FAR1 – Fatty acyl-CoA reductase in Canis lupus [E2R4R9]

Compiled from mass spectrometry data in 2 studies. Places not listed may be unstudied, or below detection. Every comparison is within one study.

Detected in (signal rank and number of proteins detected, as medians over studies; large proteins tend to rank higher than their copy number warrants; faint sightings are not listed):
  endothelial colony-forming cells: no. 3600 of 7200 (1 study)

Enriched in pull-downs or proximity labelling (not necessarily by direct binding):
  anti-GFP pull-downs from MDCK-C7 cells expressing tagged human claudins or GFP; claudin 10b pull-down vs GFP alone: 2.8× (n=4)
  anti-GFP pull-downs from MDCK-C7 cells expressing tagged human claudins or GFP; claudin 12 pull-down vs GFP alone: 2.5× (n=4)
  anti-GFP pull-downs from MDCK-C7 cells expressing tagged human claudins or GFP; claudin 15 pull-down vs GFP alone: 2.9× (n=4)
  anti-GFP pull-downs from MDCK-C7 cells expressing tagged human claudins or GFP; claudin 5 pull-down vs GFP alone: 2.5× (n=4)